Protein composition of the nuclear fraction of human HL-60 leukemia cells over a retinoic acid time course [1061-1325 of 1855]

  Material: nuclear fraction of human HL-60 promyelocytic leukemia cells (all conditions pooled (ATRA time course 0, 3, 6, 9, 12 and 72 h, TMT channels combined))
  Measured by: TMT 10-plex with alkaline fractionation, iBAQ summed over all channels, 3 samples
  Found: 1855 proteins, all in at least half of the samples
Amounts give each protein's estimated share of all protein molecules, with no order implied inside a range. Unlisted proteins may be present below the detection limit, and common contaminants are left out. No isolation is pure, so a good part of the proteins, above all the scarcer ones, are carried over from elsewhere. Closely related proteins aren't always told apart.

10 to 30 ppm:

| gene name | protein |
| --- | --- |
| AATF | Protein AATF |
| ABCE1 | ATP-binding cassette sub-family E member 1 |
| ABT1 | Activator of basal transcription 1 |
| ACAD9 | Complex I assembly factor ACAD9, mitochondrial |
| ACTN4 | Alpha-actinin-4 |
| ADD1 | Alpha-adducin |
| ADD3 | Gamma-adducin |
| AHCTF1 | Protein ELYS |
| AHCY | Adenosylhomocysteinase |
| ALDH18A1 | Delta-1-pyrroline-5-carboxylate synthase |
| ALG1 | Chitobiosyldiphosphodolichol beta-mannosyltransferase |
| ANXA11 | Annexin A11 |
| AP2B1/AP1B1 | AP-2 complex subunit beta |
| ARID3A | AT-rich interactive domain-containing protein 3A |
| ATAD2 | ATPase family AAA domain-containing protein 2 |
| ATP1A1 | Sodium/potassium-transporting ATPase subunit alpha-1 |
| BARD1 | BRCA1-associated RING domain protein 1 |
| BAZ1A | Bromodomain adjacent to zinc finger domain protein 1A |
| BCAS2 | Pre-mRNA-splicing factor SPF27 |
| BMS1 | Ribosome biogenesis protein BMS1 homolog |
| BOD1L1 | Biorientation of chromosomes in cell division protein 1-like 1 |
| BRCA1 | Breast cancer type 1 susceptibility protein |
| BRD1 | Bromodomain-containing protein 1 |
| BRIX1 | Ribosome biogenesis protein BRX1 homolog |
| C9orf78 | Splicing factor C9orf78 |
| CAP1 | Adenylyl cyclase-associated protein 1 |
| CCAR1 | Cell division cycle and apoptosis regulator protein 1 |
| CCM2 | Cerebral cavernous malformations 2 protein |
| CD2AP | CD2-associated protein |
| CDC23 | Cell division cycle protein 23 homolog |
| CDC37 | Hsp90 co-chaperone Cdc37 |
| CDC45 | Cell division control protein 45 homolog |
| CDK6 | Cyclin-dependent kinase 6 |
| CENPC | Centromere protein C |
| CENPS | Centromere protein S |
| CEP57 | Centrosomal protein of 57 kDa |
| CGAS | Cyclic GMP-AMP synthase |
| CHCHD6 | MICOS complex subunit MIC25 |
| CHID1 | Chitinase domain-containing protein 1 |
| CHLSN | Protein cholesin |
| CHMP4A | Charged multivesicular body protein 4a |
| CNP | 2',3'-cyclic-nucleotide 3'-phosphodiesterase |
| COPS2 | COP9 signalosome complex subunit 2 |
| COPS5 | COP9 signalosome complex subunit 5 |
| CORO1C | Coronin-1C |
| CSTF2/CSTF2T | Cleavage stimulation factor subunit 2 |
| CSTF3 | Cleavage stimulation factor subunit 3 |
| CUL3 | Cullin-3 |
| CUX1 | Homeobox protein cut-like 1 |
| CYB5R1 | NADH-cytochrome b5 reductase 1 |
| DBNL | Drebrin-like protein |
| DDRGK1 | DDRGK domain-containing protein 1 |
| DDX10 | Probable ATP-dependent RNA helicase DDX10 |
| DDX47 | Probable ATP-dependent RNA helicase DDX47 |
| DDX49 | Probable ATP-dependent RNA helicase DDX49 |
| DDX50 | ATP-dependent RNA helicase DDX50 |
| DDX54 | ATP-dependent RNA helicase DDX54 |
| DDX6 | Probable ATP-dependent RNA helicase DDX6 |
| DIS3 | Exosome complex exonuclease RRP44 |
| DLD | Dihydrolipoyl dehydrogenase, mitochondrial |
| DNAJC3 | DnaJ homolog subfamily C member 3 |
| DPM1 | Dolichol-phosphate mannosyltransferase subunit 1 |
| DPP3 | Dipeptidyl peptidase 3 |
| DR1 | Protein Dr1 |
| DRG1 | Developmentally-regulated GTP-binding protein 1 |
| EFHD2 | EF-hand domain-containing protein D2 |
| EHMT1 | Euchromatic histone lysine methyltransferase 1 |
| EIF3A | Eukaryotic translation initiation factor 3 subunit A |
| EIF3B | Eukaryotic translation initiation factor 3 subunit B |
| EIF3D | Eukaryotic translation initiation factor 3 subunit D |
| EIF3F | Eukaryotic translation initiation factor 3 subunit F |
| EIF3H | Eukaryotic translation initiation factor 3 subunit H |
| EIF4E | Eukaryotic translation initiation factor 4E |
| EIF5B | Eukaryotic translation initiation factor 5B |
| ERP44 | Endoplasmic reticulum resident protein 44 |
| ESYT2 | Extended synaptotagmin-2 |
| ETF1 | Eukaryotic peptide chain release factor subunit 1 |
| EXOC4 | Exocyst complex component 4 |
| EXOSC10 | Exosome complex component 10 |
| FAH | Fumarylacetoacetase |
| FDFT1 | Squalene synthase |
| FDPS | Farnesyl pyrophosphate synthase |
| FKBP5 | Peptidyl-prolyl cis-trans isomerase FKBP5 |
| FMNL1 | Formin-like protein 1 |
| FUBP3 | Far upstream element-binding protein 3 |
| G3BP2 | Ras GTPase-activating protein-binding protein 2 |
| G6PD | Glucose-6-phosphate 1-dehydrogenase |
| GABPA | GA-binding protein alpha chain |
| GART | Trifunctional purine biosynthetic protein adenosine-3 |
| GGCT | Gamma-glutamylcyclotransferase |
| GGH | Gamma-glutamyl hydrolase |
| GNL2 | Nucleolar GTP-binding protein 2 |
| GOT2 | Aspartate aminotransferase, mitochondrial |
| GRB2 | Growth factor receptor-bound protein 2 |
| GTF3C1 | General transcription factor 3C polypeptide 1 |
| GTF3C2 | General transcription factor 3C polypeptide 2 |
| GTF3C3 | General transcription factor 3C polypeptide 3 |
| HAUS1 | HAUS augmin-like complex subunit 1 |
| HM13 | Signal peptide peptidase |
| HNRNPH2 | Heterogeneous nuclear ribonucleoprotein H2 |
| HPCAL1/HPCA/NCALD | Hippocalcin-like protein 1 |
| HSPA14 | Heat shock 70 kDa protein 14 |
| IGF2BP1 | Insulin-like growth factor 2 mRNA-binding protein 1 |
| IK | Protein Red |
| IKBIP | Inhibitor of nuclear factor kappa-B kinase-interacting protein |
| INCENP | Inner centromere protein |
| INTS4 | Integrator complex subunit 4 |
| IWS1 | Protein IWS1 homolog |
| KAT7 | Histone acetyltransferase KAT7 |
| KBTBD11 | Kelch repeat and BTB domain-containing protein 11 |
| KIAA1143 | Uncharacterized protein KIAA1143 |
| KIF22 | Kinesin-like protein KIF22 |
| KLF13 | Krueppel-like factor 13 |
| KPNA2 | Importin subunit alpha-1 |
| L3MBTL2/MBTD1 | Lethal(3)malignant brain tumor-like protein 2 |
| LEMD2 | LEM domain-containing protein 2 |
| LETM1 | Mitochondrial proton/calcium exchanger protein |
| LRIF1 | Ligand-dependent nuclear receptor-interacting factor 1 |
| LRRC47 | Leucine-rich repeat-containing protein 47 |
| LRRFIP1 | Leucine-rich repeat flightless-interacting protein 1 |
| LRWD1 | Leucine-rich repeat and WD repeat-containing protein 1 |
| MAT2A | S-adenosylmethionine synthase isoform type-2 |
| MAX | Protein max |
| MBD4 | Methyl-CpG-binding domain protein 4 |
| MECP2 | Methyl-CpG-binding protein 2 |
| MED22 | Mediator of RNA polymerase II transcription subunit 22 |
| MFAP1 | Microfibrillar-associated protein 1 |
| MIS18BP1 | Mis18-binding protein 1 |
| MPHOSPH10 | U3 small nucleolar ribonucleoprotein protein MPP10 |
| MYO1G | Unconventional myosin-Ig |
| NBN | Nibrin |
| NCAPD3 | Condensin-2 complex subunit D3 |
| NDC80 | Kinetochore protein NDC80 homolog |
| NDUFA10 | NADH dehydrogenase [ubiquinone] 1 alpha subcomplex subunit 10, mitochondrial |
| NFATC2 | Nuclear factor of activated T-cells, cytoplasmic 2 |
| NIPBL | Nipped-B-like protein |
| NOL9 | Polynucleotide 5'-hydroxyl-kinase NOL9 |
| NOMO1 | BOS complex subunit NOMO1 |
| NOP16 | Nucleolar protein 16 |
| NSMCE1 | Non-structural maintenance of chromosomes element 1 homolog |
| NTPCR | Cancer-related nucleoside-triphosphatase |
| NUP107 | Nuclear pore complex protein Nup107 |
| NUP133 | Nuclear pore complex protein Nup133 |
| NUP155 | Nuclear pore complex protein Nup155 |
| NUP160 | Nuclear pore complex protein Nup160 |
| NUP214 | Nuclear pore complex protein Nup214 |
| NUP88 | Nuclear pore complex protein Nup88 |
| NXF1 | Nuclear RNA export factor 1 |
| OGT | UDP-N-acetylglucosamine--peptide N-acetylglucosaminyltransferase 110 kDa subunit |
| ORC2 | Origin recognition complex subunit 2 |
| ORC4 | Origin recognition complex subunit 4 |
| OXA1L | Mitochondrial inner membrane protein OXA1L |
| PAK2 | Serine/threonine-protein kinase PAK 2 |
| PAM16 | Mitochondrial import inner membrane translocase subunit TIM16 |
| PBRM1 | Protein polybromo-1 |
| PDHA1 | Pyruvate dehydrogenase E1 component subunit alpha, somatic form, mitochondrial |
| PFKL | ATP-dependent 6-phosphofructokinase, liver type |
| PHF14 | PHD finger protein 14 |
| PHGDH | D-3-phosphoglycerate dehydrogenase |
| PITPNB | Phosphatidylinositol transfer protein beta isoform |
| PLCB2 | 1-phosphatidylinositol 4,5-bisphosphate phosphodiesterase beta-2 |
| PLIN3 | Perilipin-3 |
| POGLUT1 | Protein O-glucosyltransferase 1 |
| POLR1A | DNA-directed RNA polymerase I subunit RPA1 |
| POLR1C | DNA-directed RNA polymerases I and III subunit RPAC1 |
| POLR2C | DNA-directed RNA polymerase II subunit RPB3 |
| POM121C/POM121/POM121B | Nuclear envelope pore membrane protein POM 121C |
| PPP1R7 | Protein phosphatase 1 regulatory subunit 7 |
| PPP3CA | Protein phosphatase 3 catalytic subunit alpha |
| PRC1 | Protein regulator of cytokinesis 1 |
| PRKAR1A | cAMP-dependent protein kinase type I-alpha regulatory subunit |
| PRPF31 | U4/U6 small nuclear ribonucleoprotein Prp31 |
| PRPF40A | Pre-mRNA-processing factor 40 homolog A |
| PRPF8 | Pre-mRNA-processing-splicing factor 8 |
| PSMB10 | Proteasome subunit beta type-10 |
| PSMC3IP | Homologous-pairing protein 2 homolog |
| PSMC5 | 26S proteasome regulatory subunit 8 |
| PSMD3 | 26S proteasome non-ATPase regulatory subunit 3 |
| PSME3 | Proteasome activator complex subunit 3 |
| PTBP3 | Polypyrimidine tract-binding protein 3 |
| PUF60 | Poly(U)-binding-splicing factor PUF60 |
| PYCARD | Apoptosis-associated speck-like protein containing a CARD |
| RAB32 | Ras-related protein Rab-32 |
| RAD51AP1 | RAD51-associated protein 1 |
| RAVER1 | Ribonucleoprotein PTB-binding 1 |
| RBM28 | RNA-binding protein 28 |
| RBPJ | Recombining binding protein suppressor of hairless |
| RCOR3 | REST corepressor 3 |
| RECQL5 | ATP-dependent DNA helicase Q5 |
| REXO4 | RNA exonuclease 4 |
| RFX5 | DNA-binding protein RFX5 |
| RHEB | GTP-binding protein Rheb |
| RING1 | E3 ubiquitin-protein ligase RING1 |
| RNASEH2C | Ribonuclease H2 subunit C |
| RNH1 | Ribonuclease inhibitor |
| RREB1 | Ras-responsive element-binding protein 1 |
| RRP15 | RRP15-like protein |
| RRP36 | Ribosomal RNA processing protein 36 homolog |
| RSF1 | Remodeling and spacing factor 1 |
| RTCB | RNA-splicing ligase RtcB homolog |
| RTF2 | Replication termination factor 2 |
| RUNX2 | Runt-related transcription factor 2 |
| SAP130 | Histone deacetylase complex subunit SAP130 |
| SART1 | U4/U6.U5 tri-snRNP-associated protein 1 |
| SATB2 | DNA-binding protein SATB2 |
| SCP2 | Sterol carrier protein 2 |
| SCYL1 | N-terminal kinase-like protein |
| SEC13 | Protein SEC13 homolog |
| SEC31A | Protein transport protein Sec31A |
| SEC63 | Translocation protein SEC63 homolog |
| SETMAR | Histone-lysine N-methyltransferase SETMAR |
| SIPA1 | Signal-induced proliferation-associated protein 1 |
| SLAIN2 | SLAIN motif-containing protein 2 |
| SMC4 | Structural maintenance of chromosomes protein 4 |
| SNW1 | SNW domain-containing protein 1 |
| SPIN1 | Spindlin-1 |
| SRP72 | Signal recognition particle subunit SRP72 |
| SRRT | Serrate RNA effector molecule homolog |
| ST13P5/ST13 | Putative protein FAM10A5 |
| STK26 | Serine/threonine-protein kinase 26 |
| STRAP | Serine-threonine kinase receptor-associated protein |
| SUPT5H | Transcription elongation factor SPT5 |
| SUPV3L1 | ATP-dependent RNA helicase SUPV3L1, mitochondrial |
| TERF2 | Telomeric repeat-binding factor 2 |
| TFAP4 | Transcription factor AP-4 |
| THOC1 | THO complex subunit 1 |
| THOC2 | THO complex subunit 2 |
| TIMM44 | Mitochondrial import inner membrane translocase subunit TIM44 |
| TLK2/TLK1 | Serine/threonine-protein kinase tousled-like 2 |
| TMEM126A | Transmembrane protein 126A |
| TMEM209 | Transmembrane protein 209 |
| TMEM214 | Transmembrane protein 214 |
| TMEM43 | Transmembrane protein 43 |
| TNFAIP2 | Tumor necrosis factor alpha-induced protein 2 |
| TP53RK | EKC/KEOPS complex subunit TP53RK |
| TPD52L2 | Tumor protein D54 |
| TRIM25 | E3 ubiquitin/ISG15 ligase TRIM25 |
| TUBG1/TUBG2 | Tubulin gamma-1 chain |
| TXNDC5 | Thioredoxin domain-containing protein 5 |
| TXNRD1 | Thioredoxin reductase 1, cytoplasmic |
| UBA2 | SUMO-activating enzyme subunit 2 |
| UBAP2L | Ubiquitin-associated protein 2-like |
| UCHL5 | Ubiquitin carboxyl-terminal hydrolase isozyme L5 |
| UHRF2 | E3 ubiquitin-protein ligase UHRF2 |
| UPF1 | Regulator of nonsense transcripts 1 |
| UPF3B | Regulator of nonsense transcripts 3B |
| USP14 | Ubiquitin carboxyl-terminal hydrolase 14 |
| USP48 | Ubiquitin carboxyl-terminal hydrolase 48 |
| USP7 | Ubiquitin carboxyl-terminal hydrolase 7 |
| VAPB | Vesicle-associated membrane protein-associated protein B/C |
| VRK3 | Serine/threonine-protein kinase VRK3 |
| WARS1 | Tryptophan--tRNA ligase, cytoplasmic |
| WDR1 | WD repeat-containing protein 1 |
| WDR11 | WD repeat-containing protein 11 |
| WDR36 | WD repeat-containing protein 36 |
| WDR75 | WD repeat-containing protein 75 |
| YJU2 | Splicing factor YJU2 |
| YTHDF2 | YTH domain-containing family protein 2 |
| ZC3H11A/ZC3H11B | Zinc finger CCCH domain-containing protein 11A |
| ZC3H15 | Zinc finger CCCH domain-containing protein 15 |
| ZFP91 | E3 ubiquitin-protein ligase ZFP91 |
| ZKSCAN1 | Zinc finger protein with KRAB and SCAN domains 1 |
| ZKSCAN8 | Zinc finger protein with KRAB and SCAN domains 8 |
| ZNF143 | Zinc finger protein 143 |
| ZNF326 | DBIRD complex subunit ZNF326 |